Title: Protein content of vacuoles isolated from wild-type Saccharomyces cerevisiae in stationary phase [1-331 of 1990]

Vacuoles were purified from wild-type budding yeast (strain BY4741) grown to stationary phase, and their proteins were measured by label-free mass spectrometry. The yeast vacuole is the lysosome-like compartment of fungi, where proteins are degraded and ions and metabolites are stored. This sample is the reference in a study of the retromer complex, whose subunit Vps35 retrieves membrane proteins from endosomes before they reach the vacuole.

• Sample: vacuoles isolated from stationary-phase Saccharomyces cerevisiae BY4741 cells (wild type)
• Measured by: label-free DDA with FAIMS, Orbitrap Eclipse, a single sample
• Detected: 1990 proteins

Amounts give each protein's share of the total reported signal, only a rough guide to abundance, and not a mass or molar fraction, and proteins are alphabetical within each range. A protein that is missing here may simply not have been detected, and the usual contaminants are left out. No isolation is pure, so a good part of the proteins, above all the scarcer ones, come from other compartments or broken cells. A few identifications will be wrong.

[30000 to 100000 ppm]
gene	name
APE3	Aminopeptidase Y
PEP4	Saccharopepsin
TDH2	Glyceraldehyde-3-phosphate dehydrogenase 2

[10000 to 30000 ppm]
gene	name
APE1	Vacuolar aminopeptidase 1
CPS1	Carboxypeptidase S
ENO2	Enolase 2
PDC1	Pyruvate decarboxylase isozyme 1
PMA1	Plasma membrane ATPase 1
PRC1	Carboxypeptidase Y
TDH3	Glyceraldehyde-3-phosphate dehydrogenase 3
TEF1	Elongation factor 1-alpha
VMA1	V-type proton ATPase catalytic subunit A
VMA10	V-type proton ATPase subunit G
VMA2	V-type proton ATPase subunit B
VMA4	V-type proton ATPase subunit E
VPH1	V-type proton ATPase subunit a, vacuolar isoform

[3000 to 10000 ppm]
gene	protein_name
ADH1	Alcohol dehydrogenase 1
ATG42	Vacuolar serine-type carboxypeptidase ATG42
CDC19	Pyruvate kinase 1
CPR1	Peptidyl-prolyl cis-trans isomerase
ECM33	Cell wall protein ECM33
ENO1	Enolase 1
FBA1	Fructose-bisphosphate aldolase
GPM1	Phosphoglycerate mutase 1
HSC82	ATP-dependent molecular chaperone HSC82
HSP26	Heat shock protein 26
HTB1	Histone H2B.1
HXK1	Hexokinase-1
HXT6	High-affinity hexose transporter HXT6
KAR2	Endoplasmic reticulum chaperone BiP
MSC1	Meiotic sister chromatid recombination protein 1
PDI1	Protein disulfide-isomerase
PHO8	Repressible alkaline phosphatase
POR1	Non-selective voltage-gated ion channel 1
PRB1	Cerevisin
RHO1	GTP-binding protein RHO1
RPL40A	Ubiquitin-ribosomal protein eL40A fusion protein
SOD1	Superoxide dismutase [Cu-Zn]
SSA1	Heat shock protein SSA1
SSS1	Protein transport protein SSS1
TDH1	Glyceraldehyde-3-phosphate dehydrogenase 1
TOR1	Serine/threonine-protein kinase TOR1
TPI1	Triosephosphate isomerase
VAC8	Vacuolar protein 8
VMA5	V-type proton ATPase subunit C
VMA6	V-type proton ATPase subunit d
VMA7	V-type proton ATPase subunit F
VTC4	Vacuolar transporter chaperone complex subunit 4
YBT1	ATP-dependent bile acid permease
YCF1	Metal resistance protein YCF1
YPT7	Ypt/Rab-type GTPase YPT7

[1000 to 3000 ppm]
gene	description
AAT2	Aspartate aminotransferase, cytoplasmic
ACB1	Acyl-CoA-binding protein
ACO1	Aconitate hydratase, mitochondrial
ADP1	Probable ATP-dependent permease
AIM6	Altered inheritance of mitochondria protein 6
ALD5	Aldehyde dehydrogenase 5, mitochondrial
AMS1	Alpha-mannosidase
ATP1	ATP synthase subunit alpha, mitochondrial
ATP2	ATP synthase subunit beta, mitochondrial
AYR1	NADPH-dependent 1-acyldihydroxyacetone phosphate reductase
BMH2	Protein BMH2
CBR1	NADH-cytochrome b5 reductase 1
CDC3	Cell division control protein 3
CIT1	Citrate synthase, mitochondrial
CPR3	Peptidyl-prolyl cis-trans isomerase C, mitochondrial
CPR5	Peptidyl-prolyl cis-trans isomerase D
CRP1	Cruciform DNA-recognizing protein 1
DAP2	Dipeptidyl aminopeptidase B
DPM1	Dolichol-phosphate mannosyltransferase
DPP1	Diacylglycerol pyrophosphate phosphatase 1
ERG26	Sterol-4-alpha-carboxylate 3-dehydrogenase ERG26, decarboxylating
ERG6	Sterol 24-C-methyltransferase ERG6
FAA1	Long-chain-fatty-acid--CoA ligase 1
FET5	Iron transport multicopper oxidase FET5
FRA1	Putative Xaa-Pro aminopeptidase FRA1
GPI13	GPI ethanolamine phosphate transferase 3
GTT1	Glutathione S-transferase 1
HSP30	30 kDa heat shock protein
HSP60	Heat shock protein 60, mitochondrial
HTA2	Histone H2A.2
ILV5	Ketol-acid reductoisomerase, mitochondrial
IPP1	Inorganic pyrophosphatase
KES1	Oxysterol-binding protein homolog 4
LAP3	Cysteine proteinase 1, mitochondrial
LSP1	Sphingolipid long chain base-responsive protein LSP1
LYS12	Homoisocitrate dehydrogenase, mitochondrial
MMF1	Protein MMF1, mitochondrial
NCP1	NADPH--cytochrome P450 reductase
NIC96	Nucleoporin NIC96
NIP1	Eukaryotic translation initiation factor 3 subunit C
NPC2	Phosphatidylglycerol/phosphatidylinositol transfer protein
PCS60	Oxalate--CoA ligase
PET9	ADP,ATP carrier protein 2
PFF1	Vacuolar membrane protease
PFK1	ATP-dependent 6-phosphofructokinase subunit alpha
PGI1	Glucose-6-phosphate isomerase
PGK1	Phosphoglycerate kinase
PHO88	SRP-independent targeting protein 3
PIL1	Sphingolipid long chain base-responsive protein PIL1
PMC1	Calcium-transporting ATPase 2
PMT2	Dolichyl-phosphate-mannose--protein mannosyltransferase 2
PMT6	Dolichyl-phosphate-mannose--protein mannosyltransferase 6
PNC1	Nicotinamidase
PPN1	Endopolyphosphatase
PRE3	Proteasome subunit beta type-1
PST2	Protoplast secreted protein 2
QCR2	Cytochrome b-c1 complex subunit 2, mitochondrial
RPL13B	Large ribosomal subunit protein eL13B
RPL15A	Large ribosomal subunit protein eL15A
RPL17A	Large ribosomal subunit protein uL22A
RPL18A	Large ribosomal subunit protein eL18A
RPL19A	Large ribosomal subunit protein eL19A
RPL26A	Large ribosomal subunit protein uL24A
RPL26B	Large ribosomal subunit protein uL24B
RPL28	Large ribosomal subunit protein uL15
RPL3	Large ribosomal subunit protein uL3
RPL36B	Large ribosomal subunit protein eL36B
RPL5	Large ribosomal subunit protein uL18
RPL6B	Large ribosomal subunit protein eL6B
RPL7A	Large ribosomal subunit protein uL30A
RPP0	Large ribosomal subunit protein uL10
RPP1A	Large ribosomal subunit protein P1A
RPP2B	Large ribosomal subunit protein P2B
RPS18B	Small ribosomal subunit protein uS13B
RPS19A	Small ribosomal subunit protein eS19A
RPS1B	Small ribosomal subunit protein eS1B
RPS21A	Small ribosomal subunit protein eS21A
RPS27B	Small ribosomal subunit protein eS27B
RPS3	Small ribosomal subunit protein uS3
RPS4B	Small ribosomal subunit protein eS4B
RVS167	Reduced viability upon starvation protein 167
SAC1	Phosphatidylinositol-3-phosphatase SAC1
SCS2	Vesicle-associated membrane protein-associated protein SCS2
SDH5	Succinate dehydrogenase assembly factor 2, mitochondrial
SEC4	Ras-related protein SEC4
SHM2	Serine hydroxymethyltransferase, cytosolic
SMF3	Iron transporter SMF3
SRB6	Mediator of RNA polymerase II transcription subunit 22
SRM1	Guanine nucleotide exchange factor SRM1
SSB1	Ribosome-associated molecular chaperone SSB1
SSC1	Import motor subunit, mitochondrial
TAL1	Transaldolase
TAO3	Cell morphogenesis protein PAG1
TKL1	Transketolase 1
TOH1	Probable circularly permuted 1,3-beta-glucanase YJL171C
TSA1	Peroxiredoxin TSA1
UBA1	Ubiquitin-activating enzyme E1 1
VMA13	V-type proton ATPase subunit H
VMA8	V-type proton ATPase subunit D
VMA9	V-type proton ATPase subunit e
VOA1	V0 assembly protein 1
VPS1	Vacuolar protein sorting-associated protein 1
VTC1	Vacuolar transporter chaperone complex subunit 1
VTC2	Vacuolar transporter chaperone complex subunit 2
VTI1	t-SNARE VTI1
YGL114W	Putative oligopeptide transporter YGL114W
YNL115C	Uncharacterized vacuolar membrane protein YNL115C
YOP1	Protein YOP1
YPK9	Vacuolar cation-transporting ATPase YPK9
YPT32	GTP-binding protein YPT32/YPT11
YRA1	RNA annealing protein YRA1
YRO2	Protein YRO2
ZEO1	Protein ZEO1

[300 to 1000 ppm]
symbol	protein
ABF2	ARS-binding factor 2, mitochondrial
ACC1	Acetyl-CoA carboxylase
ACT1	Actin
ADE17	Bifunctional purine biosynthesis protein ADE17
ADE6	Phosphoribosylformylglycinamidine synthase
ALD4	Potassium-activated aldehyde dehydrogenase, mitochondrial
ALD6	Magnesium-activated aldehyde dehydrogenase, cytosolic
ATG27	Autophagy-related protein 27
ATP7	ATP synthase subunit d, mitochondrial
BGL2	Glucan 1,3-beta-glucosidase
BMH1	Protein BMH1
CCC1	Protein CCC1
CMD1	Calmodulin
COX4	Cytochrome c oxidase subunit 4, mitochondrial
CSC1	Calcium permeable stress-gated cation channel 1
CWH41	Mannosyl-oligosaccharide glucosidase
CYB5	Cytochrome b5
CYS3	Cystathionine gamma-lyase
DUG1	Cys-Gly metallodipeptidase DUG1
ECM14	Inactive metallocarboxypeptidase ECM14
EFB1	Elongation factor 1-beta
EFT1	Elongation factor 2
EGO2	Protein EGO2
EHT1	Medium-chain fatty acid ethyl ester synthase/esterase 2
ELO3	Fatty acid elongase 3
EMP24	Endosomal protein P24B
ERB1	Ribosome biogenesis protein ERB1
ERG1	Squalene epoxidase ERG1
ERG27	3-keto-steroid reductase ERG27
ERG9	Squalene synthase ERG9
ERV25	Endoplasmic reticulum vesicle protein 25
FAA4	Long-chain-fatty-acid--CoA ligase 4
FAT1	Very long-chain fatty acid transport protein
FMP27	Protein FMP27, mitochondrial
FMP42	Protein FMP42
FPR1	FK506-binding protein 1
FRE6	Ferric reductase transmembrane component 6
FSH1	Family of serine hydrolases 1
GAS1	1,3-beta-glucanosyltransferase GAS1
GAS5	1,3-beta-glucanosyltransferase GAS5
GDA1	Guanosine-diphosphatase
GDI1	Rab GDP-dissociation inhibitor
GET3	ATPase GET3
GLC7	Serine/threonine-protein phosphatase PP1-2
GLK1	Glucokinase-1
GLR1	Glutathione reductase
GPD1	Glycerol-3-phosphate dehydrogenase [NAD(+)] 1
GPT2	Glycerol-3-phosphate O-acyltransferase 2
GRX2	Glutaredoxin-2
GSF2	Glucose-signaling factor 2
HFD1	Fatty aldehyde dehydrogenase HFD1
HHF1	Histone H4
HOM6	Homoserine dehydrogenase
HSP10	10 kDa heat shock protein, mitochondrial
HSP104	Heat shock protein 104
HSP12	12 kDa heat shock protein
HXK2	Hexokinase-2
HXT5	Probable glucose transporter HXT5
ILS1	Isoleucine--tRNA ligase, cytoplasmic
IML1	Vacuolar membrane-associated protein IML1
KGD1	2-oxoglutarate dehydrogenase, mitochondrial
KRE5	Killer toxin-resistance protein 5
LPD1	Dihydrolipoyl dehydrogenase, mitochondrial
MCR1	NADH-cytochrome b5 reductase 2
MDH1	Malate dehydrogenase, mitochondrial
MDH3	Malate dehydrogenase, peroxisomal
MNP1	Large ribosomal subunit protein bL12m
MRH1	Protein MRH1
MZM1	Mitochondrial zinc maintenance protein 1, mitochondrial
NCR1	NPC intracellular sterol transporter 1-related protein 1
NHP2	H/ACA ribonucleoprotein complex subunit NHP2
OM45	Mitochondrial outer membrane protein OM45
OST1	Dolichyl-diphosphooligosaccharide--protein glycosyltransferase subunit 1
OYE2	NADPH dehydrogenase 2
PDB1	Pyruvate dehydrogenase E1 component subunit beta, mitochondrial
PDR16	Phosphatidylinositol transfer protein PDR16
PET10	Protein PET10
PHO91	Low-affinity phosphate transporter PHO91
PUF3	mRNA-binding protein PUF3
RAS2	Ras-like protein 2
RDI1	Rho GDP-dissociation inhibitor
REE1	Regulation of enolase protein 1
RMD8	Sporulation protein RMD8
RNY1	Ribonuclease T2-like
RPL10	Large ribosomal subunit protein uL16
RPL11B	Large ribosomal subunit protein uL5B
RPL12A	Large ribosomal subunit protein uL11A
RPL14B	Large ribosomal subunit protein eL14B
RPL16B	Large ribosomal subunit protein uL13B
RPL17B	Large ribosomal subunit protein uL22B
RPL1A	Large ribosomal subunit protein uL1A
RPL20A	Large ribosomal subunit protein eL20A
RPL21A	Large ribosomal subunit protein eL21A
RPL24A	Large ribosomal subunit protein eL24A
RPL25	Large ribosomal subunit protein uL23
RPL27A	Large ribosomal subunit protein eL27A
RPL2A	Large ribosomal subunit protein uL2A
RPL31A	Large ribosomal subunit protein eL31A
RPL32	Large ribosomal subunit protein eL32
RPL33A	Large ribosomal subunit protein eL33A
RPL34B	Large ribosomal subunit protein eL34B
RPL4A	Large ribosomal subunit protein uL4A
RPL8A	Large ribosomal subunit protein eL8A
RPL9A	Large ribosomal subunit protein uL6A
RPN6	26S proteasome regulatory subunit RPN6
RPP2A	Large ribosomal subunit protein P2A
RPS0B	Small ribosomal subunit protein uS2B
RPS10B	Small ribosomal subunit protein eS10B
RPS11B	Small ribosomal subunit protein uS17B
RPS12	Small ribosomal subunit protein eS12
RPS14B	Small ribosomal subunit protein uS11B
RPS16A	Small ribosomal subunit protein uS9A
RPS2	Small ribosomal subunit protein uS5
RPS20	Small ribosomal subunit protein uS10
RPS25A	Small ribosomal subunit protein eS25A
RPS28A	Small ribosomal subunit protein eS28A
RPS5	Small ribosomal subunit protein uS7
RPS6B	Small ribosomal subunit protein eS6B
RPS7A	Small ribosomal subunit protein eS7A
RPS8B	Small ribosomal subunit protein eS8B
RPS9B	Small ribosomal subunit protein uS4B
RSP5	E3 ubiquitin-protein ligase RSP5
RTN1	Reticulon-like protein 1
RTN2	Reticulon-like protein 2
SAH1	Adenosylhomocysteinase
SBH2	Protein transport protein SBH2
SCP160	Protein SCP160
SCW4	Probable family 17 glucosidase SCW4
SEC17	Alpha-soluble NSF attachment protein
SEC63	Protein translocation protein SEC63
SEC66	Translocation protein SEC66
SHE10	Outer spore wall assembly protein SHE10
SLA1	Actin cytoskeleton-regulatory complex protein SLA1
SLC1	1-acyl-sn-glycerol-3-phosphate acyltransferase
SNF12	Transcription regulatory protein SNF12
SPF1	Endoplasmic reticulum transmembrane helix translocase
SSB2	Ribosome-associated molecular chaperone SSB2
SSH1	Sec sixty-one protein homolog
SSO2	Protein SSO2
SSZ1	Ribosome-associated complex subunit SSZ1
STE24	CAAX prenyl protease 1
TCB1	Tricalbin-1
TEF4	Elongation factor 1-gamma 2
TIF6	Eukaryotic translation initiation factor 6
TRX2	Thioredoxin-2
UGP1	UTP--glucose-1-phosphate uridylyltransferase
VBA4	Vacuolar basic amino acid transporter 4
VCX1	Vacuolar calcium ion transporter
VNX1	Low affinity vacuolar monovalent cation/H(+) antiporter
VPS34	Phosphatidylinositol 3-kinase VPS34
VTC3	Vacuolar transporter chaperone 3 complex subunit 3
WBP1	Dolichyl-diphosphooligosaccharide--protein glycosyltransferase subunit WBP1
WTM1	Transcriptional modulator WTM1
YBL029C-A	UPF0768 protein YBL029C-A
YBR241C	Probable metabolite transport protein YBR241C
YCK3	Casein kinase I homolog 3
YCP4	Flavoprotein-like protein YCP4
YEF3	Elongation factor 3A
YJU3	Monoglyceride lipase
YKL100C	Probable intramembrane protease YKL100C
YLR001C	FAS1 domain-containing protein YLR001C
YMR160W	Uncharacterized protein YMR160W
YNL247W	Cysteine--tRNA ligase
YNR021W	UPF0674 endoplasmic reticulum membrane protein YNR021W
YNR034W-A	Uncharacterized protein YNR034W-A
YPK1	Serine/threonine-protein kinase YPK1
YVC1	Calcium channel YVC1

Vacuolar proteases (aminopeptidase Y, saccharopepsin, aminopeptidase 1, carboxypeptidases Y and S) and many subunits of the vacuolar V-type ATPase rank near the top, with the vacuolar membrane markers Vac8, Ypt7 and alkaline phosphatase also well represented. Glycolytic enzymes, translation elongation factor 1-alpha, the plasma membrane ATPase Pma1 and ER chaperones are also abundant. These most likely reflect cytosolic and other membrane carryover into the organelle preparation and should not be read as vacuolar residents.